Title: Homo sapiens SFT2D1 Vesicle transport protein SFT2A

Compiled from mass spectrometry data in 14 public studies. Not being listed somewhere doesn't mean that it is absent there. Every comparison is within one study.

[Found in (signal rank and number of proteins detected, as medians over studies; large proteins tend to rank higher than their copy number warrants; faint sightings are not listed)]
- KYSE-270 cells [no. 3100 of 8300 (1 study)]
- HMy2.C1R cells [no. 3100 of 7700 (1 study)]
- sperm [no. 2900 of 5300 (2 studies, 1400 to 4300)]
- Jurkat cells [no. 4400 of 8800 (2 studies, 3200 to 5600)]
- K562 cells [no. 4100 of 7700 (2 studies, 3000 to 5200)]
- SU.86.86 cells [no. 4200 of 7900 (1 study)]
- MIA PaCa-2 cells [no. 3500 of 5100 (1 study)]
- HEK293T cells [no. 4900 of 9100 (2 studies, 3800 to 6000)]

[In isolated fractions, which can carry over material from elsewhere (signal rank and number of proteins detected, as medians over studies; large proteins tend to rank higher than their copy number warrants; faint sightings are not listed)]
- MT-2 cells, extracellular vesicles (Homo sapiens with human T-lymphotropic virus 1) [no. 53 of 570 (1 study)]

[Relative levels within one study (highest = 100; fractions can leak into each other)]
- KYSE-270 cells 100, SU.86.86 cells 49, COR-L24 cells 6

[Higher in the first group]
- FBL knockdown vs scrambled control, 96 h — cultured human cells — 1.3x (n=3)
- Inflachromene (5 days) vs untreated — proliferative early-passage human IMR90 lung fibroblasts — 1.7x (n=3)

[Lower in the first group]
- replicative senescence vs proliferative cells — human IMR90 lung fibroblasts — 1.5x (n=4)

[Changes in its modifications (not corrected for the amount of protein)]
- S9 phosphorylation (Q8WV19): CRP-XL (10 µg/ml, 5 min) vs resting — washed blood platelets from healthy adult volunteers — 1.6x lower (n=5)
- S9 phosphorylation (Q8WV19): USP7 inhibitor (4 h) vs untreated — human retinal pigment epithelial cells — 1.4x higher (n=2)
- S9 phosphorylation (Q8WV19): okadaic acid vs untreated — human retinal pigment epithelial cells — 1.3x higher (n=3)
- S9 phosphorylation (Q8WV19): lipid-tethered Siglec-9 glycopolypeptide vs vehicle, both with LPS for 5 min — CMAS knockout THP-1 macrophages stimulated with LPS — 1.9x higher (n=3)